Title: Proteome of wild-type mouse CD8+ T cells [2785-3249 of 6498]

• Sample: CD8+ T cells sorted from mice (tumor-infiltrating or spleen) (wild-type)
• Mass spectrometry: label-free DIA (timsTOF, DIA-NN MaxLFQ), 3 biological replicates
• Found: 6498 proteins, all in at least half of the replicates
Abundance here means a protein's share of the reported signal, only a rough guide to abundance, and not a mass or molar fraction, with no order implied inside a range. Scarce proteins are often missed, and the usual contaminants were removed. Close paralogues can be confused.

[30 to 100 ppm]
• A2m Alpha-2-macroglobulin-P
• Aaas Aladin
• Aacs Acetoacetyl-CoA synthetase
• Abhd12 Lysophosphatidylserine lipase ABHD12
• Abhd14b Putative protein-lysine deacylase ABHD14B
• Acad8 Isobutyryl-CoA dehydrogenase, mitochondrial
• Acap2 Arf-GAP with coiled-coil, ANK repeat and PH domain-containing protein 2
• Acsl4 Long-chain-fatty-acid--CoA ligase 4
• Acy1 Aminoacylase-1
• Adam10 Disintegrin and metalloproteinase domain-containing protein 10
• Adar Double-stranded RNA-specific adenosine deaminase
• Adi1 Acireductone dioxygenase
• Adnp Activity-dependent neuroprotector homeobox protein
• Aftph Aftiphilin
• Aga N(4)-(beta-N-acetylglucosaminyl)-L-asparaginase
• Agpat4 1-acyl-sn-glycerol-3-phosphate acyltransferase delta
• Agps Alkyldihydroxyacetonephosphate synthase, peroxisomal
• Ahcyl2 Putative adenosylhomocysteinase 3
• Akap11 A kinase anchor protein 11
• Aldh16a1 Aldehyde dehydrogenase family 16 member A1
• Ambra1 Activating molecule in BECN1-regulated autophagy protein 1
• Anapc4 Anaphase-promoting complex subunit 4
• Anapc5 Anaphase-promoting complex subunit 5
• Ankrd11 Ankyrin repeat domain-containing protein 11
• Ano10 Anoctamin-10
• Ap1s3 AP-1 complex subunit sigma-3
• Arfgef1 Brefeldin A-inhibited guanine nucleotide-exchange protein 1
• Arfrp1 ADP-ribosylation factor-related protein 1
• Arhgap17 Rho GTPase-activating protein 17
• Arhgap27 Rho GTPase-activating protein 27
• Arid1b AT-rich interactive domain-containing protein 1B
• Arid4a AT-rich interactive domain-containing protein 4A
• Armc1 Armadillo repeat-containing protein 1
• Armc8 Armadillo repeat-containing protein 8
• Arpc1a Actin-related protein 2/3 complex subunit 1A
• As3mt Arsenite methyltransferase
• Asah1 Acid ceramidase
• Ascc3 Activating signal cointegrator 1 complex subunit 3
• Atad2 ATPase family AAA domain-containing protein 2
• Ate1 Arginyl-tRNA--protein transferase 1
• Atg2a Autophagy-related protein 2 homolog A
• Atg5 Autophagy protein 5
• Atm Serine-protein kinase ATM
• Atp13a1 Endoplasmic reticulum transmembrane helix translocase
• Atp6ap2 Renin receptor
• Atp6v1d V-type proton ATPase subunit D
• Atp8b2 Phospholipid-transporting ATPase ID
• Auh Methylglutaconyl-CoA hydratase, mitochondrial
• Aup1 Lipid droplet-regulating VLDL assembly factor AUP1
• Bag4 BAG family molecular chaperone regulator 4
• Bak1 Bcl-2 homologous antagonist/killer
• Bcs1l Mitochondrial chaperone BCS1
• Bicd2 Protein bicaudal D homolog 2
• Bid BH3-interacting domain death agonist
• Birc6 Dual E2 ubiquitin-conjugating enzyme/E3 ubiquitin-protein ligase BIRC6
• Bltp1 Bridge-like lipid transfer protein family member 1
• Bod1l Biorientation of chromosomes in cell division protein 1-like 1
• Bptf Bromodomain PHD finger transcription factor
• Brd9 Bromodomain-containing protein 9
• Camk1d Calcium/calmodulin-dependent protein kinase type 1D
• Cblb E3 ubiquitin-protein ligase CBL-B
• Cbr4 3-oxoacyl-[acyl-carrier-protein] reductase
• Cbx8 Chromobox protein homolog 8
• Ccdc9 Coiled-coil domain-containing protein 9
• Ccnk Cyclin-K
• Ccnl2 Cyclin-L2
• Cd2bp2 CD2 antigen cytoplasmic tail-binding protein 2
• Cdc34 Ubiquitin-conjugating enzyme E2 R1
• Cdk5 Cyclin-dependent kinase 5
• Cdk7 Cyclin-dependent kinase 7
• Cdt1 DNA replication factor Cdt1
• Cela2a Chymotrypsin-like elastase family member 2A
• Cep152 Centrosomal protein of 152 kDa
• Cetn3 Centrin-3
• Chd1l Chromodomain-helicase-DNA-binding protein 1-like
• Chd3 Chromodomain helicase DNA binding protein 3
• Chlsn Cholesin
• Chmp2b Charged multivesicular body protein 2b
• Chmp3 Charged multivesicular body protein 3
• Chrac1 Chromatin accessibility complex protein 1
• Ckb Creatine kinase B-type
• Clptm1l Lipid scramblase CLPTM1L
• Cmss1 Protein CMSS1
• Cnot6l CCR4-NOT transcription complex subunit 6-like
• Cnot9 CCR4-NOT transcription complex subunit 9
• Copz1 Coatomer subunit zeta-1
• Coq8a Atypical kinase COQ8A, mitochondrial
• Coro2a Coronin-2A
• Cpt2 Carnitine O-palmitoyltransferase 2, mitochondrial
• Crip1 Cysteine-rich protein 1
• Crot Peroxisomal carnitine O-octanoyltransferase
• Crtc3 CREB-regulated transcription coactivator 3
• Csnk2a2 Casein kinase II subunit alpha'
• Cstf2t Cleavage stimulation factor subunit 2 tau variant
• Ctsb Cathepsin B
• Ctu2 Cytoplasmic tRNA 2-thiolation protein 2
• Cul2 Cullin-2
• Cwc25 Pre-mRNA-splicing factor CWC25 homolog
• Cwc27 Spliceosome-associated protein CWC27 homolog
• Dap3 Small ribosomal subunit protein mS29
• Dars2 Aspartate--tRNA ligase, mitochondrial
• Dcaf5 DDB1- and CUL4-associated factor 5
• Dda1 DET1- and DDB1-associated protein 1
• Ddx24 ATP-dependent RNA helicase DDX24
• Ddx31 ATP-dependent DNA helicase DDX31
• Ddx49 Probable ATP-dependent RNA helicase DDX49
• Ddx54 ATP-dependent RNA helicase DDX54
• Ddx55 ATP-dependent RNA helicase DDX55
• Degs1 Sphingolipid delta(4)-desaturase DES1
• Derpc Decreased expression in renal and prostate cancer protein
• Dhrs1 Dehydrogenase/reductase SDR family member 1
• Dhx35 Probable ATP-dependent RNA helicase DHX35
• Dhx58 ATP-dependent RNA helicase DHX58
• Dhx8 ATP-dependent RNA helicase DHX8
• Dnaja4 DnaJ homolog subfamily A member 4
• Dnajc1 DnaJ homolog subfamily C member 1
• Dnajc11 DnaJ homolog subfamily C member 11
• Dnajc19 Mitochondrial import inner membrane translocase subunit TIM14
• Dph5 Diphthine methyl ester synthase
• Dtx3l E3 ubiquitin-protein ligase DTX3L
• Dtymk Thymidylate kinase
• Dynll1 Dynein light chain 1, cytoplasmic
• Echdc1 Ethylmalonyl-CoA decarboxylase
• Eif1ad Probable RNA-binding protein EIF1AD
• Eloa Elongin-A
• Elp2 Elongator complex protein 2
• Emc10 ER membrane protein complex subunit 10
• Emc7 Endoplasmic reticulum membrane protein complex subunit 7
• Ep400 E1A-binding protein p400
• Epb41l2 Band 4.1-like protein 2
• Epx Eosinophil peroxidase
• Ercc2 General transcription and DNA repair factor IIH helicase subunit XPD
• Esf1 ESF1 homolog
• Ethe1 Persulfide dioxygenase ETHE1, mitochondrial
• Evi2b Protein EVI2B
• Exoc4 Exocyst complex component 4
• Exoc5 Exocyst complex component 5
• Exosc1 Exosome complex component CSL4
• Fabp5 Fatty acid-binding protein 5
• Faim Fas apoptotic inhibitory molecule 1
• Fam98a Protein FAM98A
• Fbxl8 F-box/LRR-repeat protein 8
• Fbxo38 F-box only protein 38
• Fgd3 FYVE, RhoGEF and PH domain-containing protein 3
• Fgr Tyrosine-protein kinase Fgr
• Fhod1 FH1/FH2 domain-containing protein 1
• Fn3krp Ketosamine-3-kinase
• Fubp3 Far upstream element (FUSE) binding protein 3
• Fuca1 Tissue alpha-L-fucosidase
• Fundc2 FUN14 domain-containing protein 2
• Fxr1 RNA-binding protein FXR1
• Gabarapl2 Gamma-aminobutyric acid receptor-associated protein-like 2
• Gabpb2 GA-binding protein subunit beta-2
• Galnt2 Polypeptide N-acetylgalactosaminyltransferase 2
• Galnt7 N-acetylgalactosaminyltransferase 7
• Gatd1 Glutamine amidotransferase-like class 1 domain-containing protein 1
• Gclm Glutamate--cysteine ligase regulatory subunit
• Gemin5 Gem-associated protein 5
• Gfm1 Elongation factor G, mitochondrial
• Gigyf2 GRB10-interacting GYF protein 2
• Gimap5 GTPase IMAP family member 5
• Gk Glycerol kinase
• Glul Glutamine synthetase
• Gm12250 Interferon-gamma-inducible GTPase 10
• Gmds GDP-mannose 4,6 dehydratase
• Golph3 Golgi phosphoprotein 3
• Gpkow G-patch domain and KOW motifs-containing protein
• Grhpr Glyoxylate reductase/hydroxypyruvate reductase
• Gsk3a Glycogen synthase kinase-3 alpha
• Gss Glutathione synthetase
• Gstk1 Glutathione S-transferase kappa 1
• Gtf2e2 General transcription factor IIE subunit 2
• Gtf2h2 General transcription factor IIH subunit 2
• Gtf3c3 General transcription factor IIIC, polypeptide 3
• H2ac21 Histone H2A type 2-B
• Hacd2 Very-long-chain (3R)-3-hydroxyacyl-CoA dehydratase 2
• Haus6 HAUS augmin-like complex, subunit 6
• Hdac7 Histone deacetylase 7
• Hdac8 Histone deacetylase 8
• Hectd3 E3 ubiquitin-protein ligase HECTD3
• Herc1 HECT-type E3 ubiquitin transferase
• Hexim1 Protein HEXIM1
• Hgs Hepatocyte growth factor-regulated tyrosine kinase substrate
• Hid1 Protein HID1
• Hif1an Hypoxia-inducible factor 1-alpha inhibitor
• Hltf Helicase-like transcription factor
• Hmg20a High mobility group protein 20A
• Idh1 Isocitrate dehydrogenase [NADP] cytoplasmic
• Idi1 Isopentenyl-diphosphate Delta-isomerase 1
• Idua Alpha-L-iduronidase
• Iglc2 Ig lambda-2 chain C region
• Ino80 Chromatin-remodeling ATPase INO80
• Ints1 Integrator complex subunit 1
• IntS13 Integrator complex subunit 13
• Ints2 Integrator complex subunit 2
• Ints4 Integrator complex subunit 4
• Ipo9 Importin-9
• Irak4 Interleukin-1 receptor-associated kinase 4
• Irf2bp1 Interferon regulatory factor 2-binding protein 1
• Irf9 Interferon regulatory factor 9
• Irgm2 Immunity-related GTPase family M protein 2
• Isoc2a Isochorismatase domain-containing protein 2A
• Itga4 Integrin alpha-4
• Itgae Integrin alpha-E
• Itk Tyrosine-protein kinase ITK/TSK
• Jak3 Tyrosine-protein kinase JAK3
• Kat8 Histone acetyltransferase KAT8
• Kmt2b Histone-lysine N-methyltransferase 2B
• Lime1 Lck-interacting transmembrane adapter 1
• Lrch1 Leucine-rich repeat and calponin homology domain-containing protein 1
• Maip1 m-AAA protease-interacting protein 1, mitochondrial
• Malt1 Mucosa-associated lymphoid tissue lymphoma translocation protein 1 homolog
• Man2a1 Alpha-mannosidase 2
• Man2c1 Alpha-mannosidase 2C1
• Map2k4 Dual specificity mitogen-activated protein kinase kinase 4
• Map2k6 Dual specificity mitogen-activated protein kinase kinase 6
• Mapkapk3 MAP kinase-activated protein kinase 3
• Mau2 MAU2 chromatid cohesion factor homolog
• Maz Myc-associated zinc finger protein
• Mccc2 Methylcrotonoyl-CoA carboxylase beta chain, mitochondrial
• Mcmbp Mini-chromosome maintenance complex-binding protein
• Mdn1 Midasin
• Mecr Enoyl-[acyl-carrier-protein] reductase, mitochondrial
• Med23 Mediator of RNA polymerase II transcription subunit 23
• Mettl13 eEF1A lysine and N-terminal methyltransferase
• Mettl26 Methyltransferase-like 26
• Mff Mitochondrial fission factor
• Mien1 Migration and invasion enhancer 1
• Mier1 Mesoderm induction early response protein 1
• Mix23 Protein MIX23
• Mms19 MMS19 nucleotide excision repair protein homolog
• Mpg DNA-3-methyladenine glycosylase
• Mrpl22 Large ribosomal subunit protein uL22m
• Mrpl23 Large ribosomal subunit protein uL23m
• Mrpl37 Large ribosomal subunit protein mL37
• Mrpl46 Large ribosomal subunit protein mL46
• Mrpl49 Large ribosomal subunit protein mL49
• Mrpl55 Large ribosomal subunit protein mL55
• Mrps2 Small ribosomal subunit protein uS2m
• Mrps21 Small ribosomal subunit protein bS21m
• Mrps26 Small ribosomal subunit protein mS26
• Mrps5 Small ribosomal subunit protein uS5m
• Mrps9 Small ribosomal subunit protein uS9m
• Mrrf Ribosome-recycling factor, mitochondrial
• Mtfr1l Mitochondrial fission regulator 1-like
• Mthfd2 Bifunctional methylenetetrahydrofolate dehydrogenase/cyclohydrolase, mitochondrial
• Mtmr12 Myotubularin-related protein 12
• Mtnd5 NADH-ubiquinone oxidoreductase chain 5
• Mtpap Poly(A) RNA polymerase, mitochondrial
• Mtr Methionine synthase
• Mtx2 Metaxin-2
• Mycbp2 E3 ubiquitin-protein ligase MYCBP2
• Naa30 N-alpha-acetyltransferase 30
• Naa40 N-alpha-acetyltransferase 40
• Naglu Alpha-N-acetylglucosaminidase
• Ncf1 Neutrophil cytosol factor 1
• Ncoa6 Nuclear receptor coactivator 6
• Ncstn Nicastrin
• Ndufaf1 Complex I intermediate-associated protein 30, mitochondrial
• Nelfb Negative elongation factor B
• Nfic Nuclear factor 1 C-type
• Nhlrc2 NHL repeat-containing protein 2
• Nme7 Nucleoside diphosphate kinase homolog 7
• Nom1 Nucleolar MIF4G domain-containing protein 1
• Nop53 Ribosome biogenesis protein NOP53
• Nras GTPase NRas
• Nubp1 Cytosolic Fe-S cluster assembly factor NUBP1
• Nudt14 Uridine diphosphate glucose pyrophosphatase NUDT14
• Nup188 Nucleoporin NUP188
• Nvl Nuclear valosin-containing protein-like
• Ogfr Opioid growth factor receptor
• Otulin Ubiquitin thioesterase otulin
• Oxsm 3-oxoacyl-[acyl-carrier-protein] synthase, mitochondrial
• Pacsin2 Protein kinase C and casein kinase substrate in neurons protein 2
• Parg Poly(ADP-ribose) glycohydrolase
• Parp10 Protein mono-ADP-ribosyltransferase PARP10
• Patz1 POZ (BTB) and AT hook-containing zinc finger 1
• Pdcd2 Programmed cell death protein 2
• Pdcd5 Programmed cell death protein 5
• Pde3b cGMP-inhibited 3',5'-cyclic phosphodiesterase 3B
• Pdp1 [Pyruvate dehydrogenase [acetyl-transferring]]-phosphatase 1, mitochondrial
• Pdpk1 3-phosphoinositide-dependent protein kinase 1
• Pdpr Pyruvate dehydrogenase phosphatase regulatory subunit, mitochondrial
• Pef1 Peflin
• Pfkfb2 6-phosphofructo-2-kinase/fructose-2,6-bisphosphatase 2
• Phf14 PHD finger protein 14
• Phf3 PHD finger protein 3
• Phrf1 PHD and RING finger domain-containing protein 1
• Pias1 E3 SUMO-protein ligase PIAS1
• Pik3cg Phosphatidylinositol 4,5-bisphosphate 3-kinase catalytic subunit gamma isoform
• Pitpnm1 Membrane-associated phosphatidylinositol transfer protein 1
• Plbd2 Putative phospholipase B-like 2
• Plgrkt Plasminogen receptor (KT)
• Pnpo Pyridoxine-5'-phosphate oxidase
• Poldip2 Polymerase delta-interacting protein 2
• Polr1a DNA-directed RNA polymerase I subunit RPA1
• Polr1b DNA-directed RNA polymerase I subunit RPA2
• Polr1f DNA-directed RNA polymerase I subunit RPA43
• Pom121 Nuclear envelope pore membrane protein POM 121
• Pphln1 Periphilin-1
• Ppp2r5e Serine/threonine-protein phosphatase 2A 56 kDa regulatory subunit epsilon isoform
• Prcc Papillary Renal Cell carcinoma (Translocation-associated)
• Prcp Lysosomal Pro-X carboxypeptidase
• Prkar2a cAMP-dependent protein kinase type II-alpha regulatory subunit
• Prkcd Protein kinase C delta type
• Prp4k Serine/threonine-protein kinase PRP4 homolog
• Prr14 Proline-rich protein 14
• Psmb9 Proteasome subunit beta type-9
• Psmg1 Proteasome assembly chaperone 1
• Ptcd3 Small ribosomal subunit protein mS39
• Ptdss1 Phosphatidylserine synthase 1
• Ptpn12 Tyrosine-protein phosphatase non-receptor type 12
• Ptpn22 Tyrosine-protein phosphatase non-receptor type 22
• Pum1 Pumilio homolog 1
• Pum2 Pumilio homolog 2
• Pus3 tRNA pseudouridine(38/39) synthase
• Pxmp4 Peroxisomal membrane protein 4
• Q8BGC1 UPF0489 protein C5orf22 homolog
• Q8R3Y5 Uncharacterized protein C19orf47 homolog
• Rab22a Ras-related protein Rab-22A
• Rab29 Ras-related protein Rab-7L1
• Rabgap1 Rab GTPase-activating protein 1
• Rad50 DNA repair protein RAD50
• Ranbp9 Ran-binding protein 9
• Rbbp6 E3 ubiquitin-protein ligase RBBP6
• Rbpj Recombining binding protein suppressor of hairless
• Relb Transcription factor RelB
• Rexo4 RNA exonuclease 4
• Rfc4 Replication factor C subunit 4
• Rhof Rho-related GTP-binding protein RhoF
• Rhot1 Mitochondrial Rho GTPase 1
• Rhot2 Mitochondrial Rho GTPase 2
• Rif1 Telomere-associated protein RIF1
• Ring1 E3 ubiquitin-protein ligase RING1
• Rlf Rearranged L-myc fusion sequence
• Rmdn1 Regulator of microtubule dynamics protein 1
• Rnaset2a/Rnaset2b Ribonuclease T2-A
• Rnf31 E3 ubiquitin-protein ligase RNF31
• rp9 Retinitis pigmentosa 9 protein homolog
• Rpa3 Replication protein A 14 kDa subunit
• Rpap3 RNA polymerase II-associated protein 3
• Rpf1 Ribosome production factor 1
• Rpl29 Large ribosomal subunit protein eL29
• Rpl39 Large ribosomal subunit protein eL39
• Rps6ka5 Ribosomal protein S6 kinase alpha-5
• Rptor Regulatory-associated protein of mTOR
• Rsf1 Remodeling and spacing factor 1
• Rsl24d1 Probable ribosome biogenesis protein RLP24
• Runx1 Runt-related transcription factor 1
• Samd9l Sterile alpha motif domain-containing protein 9-like
• Sars2 Serine--tRNA ligase, mitochondrial
• Scin Scinderin
• Sec11c Signal peptidase complex catalytic subunit SEC11C
• Sec16a Protein transport protein Sec16A
• Sec23a Protein transport protein Sec23A
• Sec61a1 Protein transport protein Sec61 subunit alpha isoform 1
• Sema4a Semaphorin-4A
• Senp3 Sentrin-specific protease 3
• Serpinh1 Serpin H1
• Setd1a Histone-lysine N-methyltransferase SETD1A
• Setd5 Histone-lysine N-methyltransferase SETD5
• Sfxn2 Sideroflexin-2
• Shoc2 Leucine-rich repeat protein SHOC-2
• Siae Sialate O-acetylesterase
• Skic2 Superkiller complex protein 2
• Slc25a13 Electrogenic aspartate/glutamate antiporter SLC25A13, mitochondrial
• Slc25a24 Mitochondrial adenyl nucleotide antiporter SLC25A24
• Slc35c1 GDP-fucose transporter 1
• Smarcd1 SWI/SNF-related matrix-associated actin-dependent regulator of chromatin subfamily D member 1
• Snap29 Synaptosomal-associated protein 29
• Sorbs1 Sorbin and SH3 domain-containing protein 1
• Sp140 Sp140 nuclear body protein
• Sp3 Transcription factor Sp3
• Spout1 28S rRNA (uridine-N(3))-methyltransferase
• Srbd1 S1 RNA-binding domain-containing protein 1
• Srcap Snf2-related CREBBP activator protein
• Srd5a3 Polyprenal reductase
• Srek1 Splicing regulatory glutamine/lysine-rich protein 1
• Srp9 Signal recognition particle 9 kDa protein
• Srpra Signal recognition particle receptor subunit alpha
• Srsf9 Serine/arginine-rich splicing factor 9
• Stau1 Double-stranded RNA-binding protein Staufen homolog 1
• Steep1 STING ER exit protein
• Strbp Spermatid perinuclear RNA-binding protein
• Strip1 Striatin-interacting protein 1
• Strn4 Striatin-4
• Stx8 Syntaxin-8
• Stxbp3 Syntaxin-binding protein 3
• Surf1 Surfeit locus protein 1
• Syne2 Nesprin-2
• Synj1 Synaptojanin-1
• Taf4 TATA-box binding protein associated factor 4
• Taf5 Transcription initiation factor TFIID subunit 5
• Taf9 Transcription initiation factor TFIID subunit 9
• Tbca Tubulin-specific chaperone A
• Tbl1x F-box-like/WD repeat-containing protein TBL1X
• Tbp TATA-box-binding protein
• Tbrg4 FAST kinase domain-containing protein 4
• Tent4b Terminal nucleotidyltransferase 4B
• Tex264 Testis-expressed protein 264 homolog
• Tfap4 Activator protein 4
• Thap11 THAP domain-containing protein 11
• Thoc7 THO complex subunit 7 homolog
• Tmem109 Voltage-gated monoatomic cation channel TMEM109
• Tmem165 Putative divalent cation/proton antiporter TMEM165
• TMEM229B Transmembrane protein 229B
• Tmem230 Transmembrane protein 230
• Tmem254 Transmembrane protein 254
• Tmem71 Transmembrane protein 71
• Tmf1 TATA element modulatory factor
• Tmx2 Thioredoxin-related transmembrane protein 2
• Tnfaip8 Tumor necrosis factor alpha-induced protein 8
• Top2a DNA topoisomerase 2-alpha
• Top3b DNA topoisomerase 3-beta-1
• Tor1a Torsin-1A
• Tp53bp1 TP53-binding protein 1
• Tp53rkb EKC/KEOPS complex subunit Tp53rkb
• Traf1 TNF receptor-associated factor 1
• Trappc12 Trafficking protein particle complex subunit 12
• Trappc2l Trafficking protein particle complex subunit 2-like protein
• Trappc8 Trafficking protein particle complex 8
• Trim12a Tripartite motif-containing protein 12A
• Trp53i11 Tumor protein p53-inducible protein 11
• Trpv2 Transient receptor potential cation channel subfamily V member 2
• Ttc14 Tetratricopeptide repeat protein 14
• Ttpal Alpha-tocopherol transfer protein-like
• Tubgcp2 Gamma-tubulin complex component 2
• Tubgcp3 Gamma-tubulin complex component 3
• Tut1 Speckle targeted PIP5K1A-regulated poly(A) polymerase
• Txn2 Thioredoxin, mitochondrial
• Tyw1 S-adenosyl-L-methionine-dependent tRNA 4-demethylwyosine synthase TYW1
• Ube2q1 Ubiquitin-conjugating enzyme E2 Q1
• Ube2z Ubiquitin-conjugating enzyme E2 Z
• Ube4b Ubiquitin conjugation factor E4 B
• Ubr7 Putative E3 ubiquitin-protein ligase UBR7
• Ubxn6 UBX domain-containing protein 6
• Ugp2 UTP--glucose-1-phosphate uridylyltransferase
• Uimc1 BRCA1-A complex subunit RAP80
• Unc45a Protein unc-45 homolog A
• Uprt Uracil phosphoribosyltransferase homolog
• Usp1 Ubiquitin carboxyl-terminal hydrolase 1
• Usp11 Ubiquitin carboxyl-terminal hydrolase 11
• Usp15 Ubiquitin carboxyl-terminal hydrolase 15
• Usp4 Ubiquitin carboxyl-terminal hydrolase 4
• Usp8 Ubiquitin carboxyl-terminal hydrolase 8
• Vcl Vinculin
• Vma22 Vacuolar ATPase assembly protein VMA22
• Vps26c Vacuolar protein sorting-associated protein 26C
• Vps33a Vacuolar protein sorting-associated protein 33A
• Washc2 WASH complex subunit 2
• Washc3 WASH complex subunit 3
• Wdr18 WD repeat-containing protein 18
• Wdr91 WD repeat-containing protein 91
• Whr1 Winged helix repair factor 1
• Xpnpep3 Xaa-Pro aminopeptidase 3
• Yeats4 YEATS domain-containing protein 4
• Ythdc1 YTH domain-containing protein 1
• Zc3h6 Zinc finger CCCH domain-containing protein 6
• Zcchc17 Zinc finger CCHC domain-containing protein 17
• Zfp512b
• Zfp7 Zinc finger protein 7
• Zmiz1 Zinc finger MIZ domain-containing protein 1
• Znf148 Zinc finger protein 148
• Znf281 Zinc finger protein 281
• Znf326 DBIRD complex subunit ZNF326